Title: FAM81B Protein FAM81B in Homo sapiens

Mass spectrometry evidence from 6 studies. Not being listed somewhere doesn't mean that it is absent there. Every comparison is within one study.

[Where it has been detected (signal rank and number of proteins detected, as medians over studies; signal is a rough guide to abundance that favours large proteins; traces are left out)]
- sperm; rank 1900 of 5000 (4 studies, 1100 to 2800)
- bronchoalveolar lavage fluid; rank 2800 of 4600 (1 study)

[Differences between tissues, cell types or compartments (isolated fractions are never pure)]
- FOXJ1-positive vs FOXJ1-negative epithelium [laser-microdissected epithelial cells from human fallopian tube lesions and high-grade serous carcinoma]: 2.5× higher (n=25)